## Mus musculus Zinc finger and BTB domain containing 2 (Zbtb2)

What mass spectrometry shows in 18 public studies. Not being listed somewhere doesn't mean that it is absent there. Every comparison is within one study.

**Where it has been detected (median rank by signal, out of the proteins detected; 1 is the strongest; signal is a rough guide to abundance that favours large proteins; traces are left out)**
B cells: no. 3100 of 6000 (1 study)
microglia: no. 3700 of 7000 (1 study)
spleen B cells: no. 3500 of 5900 (2 studies, 3200 to 3700)
IMG microglial cells: no. 4300 of 8300 (1 study)
activated B cells: no. 4400 of 7800 (2 studies, 4100 to 4600)
mast cells: no. 4200 of 6600 (1 study)
CD4+ T cells: no. 4500 of 7200 (2 studies, 4400 to 4600)
Th17 cells: no. 4200 of 6000 (1 study)
glomeruli: no. 5600 of 9700 (1 study)
thymus: no. 5600 of 8000 (1 study)
lung: no. 6300 of 9700 (1 study)

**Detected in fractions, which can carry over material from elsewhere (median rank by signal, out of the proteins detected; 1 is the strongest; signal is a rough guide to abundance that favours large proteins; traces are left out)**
embryonic stem cells, chromatin: no. 1600 of 7900 (1 study)

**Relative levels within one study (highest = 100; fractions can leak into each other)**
microglia 100, cultured microglia 9

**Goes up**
B cells purified from lymph nodes of adult C57BL/6 mice; anti-CD40 + IL-4 (40 h) vs naive: 5.7× (n=3)
B cells purified from lymph nodes of adult C57BL/6 mice; anti-IgM + IL-4 (40 h) vs naive: 5.1× (n=3)

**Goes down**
primary B cells from mouse lymph nodes, activated in culture; LPS + IL-4 stimulation vs naive: 3.1× (n=3)
primary B cells from mouse lymph nodes; activated vs naive: 6.1× (n=3)
CD19+ B cells sorted from lymph nodes of adult C57BL/6 mice; LPS and IL-4 (24 h) vs naive: 2.4× (n=3)
splenic CD23+ B cells from mice, purified and stimulated in vitro; TLR9 ligand added vs none, in wild-type B cells stimulated with anti-IgM and anti-CD40: 1.4× (n=4)
splenic CD23+ B cells from mice, purified and stimulated in vitro; TLR9 ligand added vs none, in Rock1 knockout B cells stimulated with anti-IgM and anti-CD40: 1.3× (n=4)
B cells purified from lymph nodes of adult C57BL/6 mice; anti-IgM (40 h) vs naive: 7.6× (n=3)
B cells purified from lymph nodes of adult C57BL/6 mice; anti-IgM + anti-CD40 (40 h) vs naive: 6.1× (n=3)
CD8+ T cells from wild-type mice; CD3/CD28 stimulation for 48 h vs not stimulated, Foxk1 knockout: 2.2× (n=4)
cultured primary mouse mast cells; IL-4 and IL-33 vs untreated: 1.6× (n=4)
cultured primary mouse mast cells; IgE, IL-4 and IL-33 vs untreated: 1.6× (n=4)

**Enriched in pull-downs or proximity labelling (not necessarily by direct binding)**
anti-GFP pull-downs from nuclear extracts of mouse E14 embryonic stem cells; Mta2-GFP pull-down vs untagged control pull-down: quantified only in Mta2 bait (n=3, technical repeats)
anti-GFP pull-downs from nuclear extracts of mouse E14 embryonic stem cells; Mta2-GFP pull-down vs untagged control pull-down, both after Mbd3 deletion: quantified only in Mta2 bait Mbd3 deleted (n=3, technical repeats)
anti-FLAG pull-downs from nuclear extracts of mouse E14 embryonic stem cells; Mta3-FLAG pull-down vs untagged control pull-down: quantified only in Mta3 bait (n=3, technical repeats)
anti-FLAG pull-downs from nuclear extracts of mouse E14 embryonic stem cells; Mta3-FLAG pull-down vs untagged control pull-down, both after Mbd3 deletion: quantified only in Mta3 bait Mbd3 deleted (n=3, technical repeats)
streptavidin pull-downs from nuclear lysates of mouse TNG-A embryonic stem cells expressing BirA; Ubn1-AVI pull-down vs negative control pull-down: quantified only in Ubn1 bait (n=3)
anti-FLAG pull-downs from nuclear lysates of mouse E14 embryonic stem cells grown in serum-LIF for 48 h; Zbtb2-FLAG pull-down vs untagged wild-type control pull-down: quantified only in Zbtb2-FLAG (n=3)
streptavidin pull-downs from nuclear extracts of mouse embryonic stem cells; biotin-MBD2a pull-down vs control pull-down: quantified only in MBD2a bait (n=3)
streptavidin pull-downs from nuclear lysates of mouse TNG-A embryonic stem cells with BirA; tagged Zbtb2 pull-down vs no-bait control pull-down: quantified only in Zbtb2 bait (n=3)
streptavidin pull-downs from nuclear lysates of mouse TNG-A embryonic stem cells lacking Zbtb2 and Zbtb25, with BirA; Zbtb2-AVI pull-down vs no-bait control pull-down: quantified only in Zbtb2-AVI (n=3)
streptavidin pull-downs from nuclear lysates of mouse TNG-A embryonic stem cells with BirA; Zbtb2-HAF pull-down vs no-bait control pull-down, wild-type cells: quantified only in Zbtb2-HAF wild type (n=3)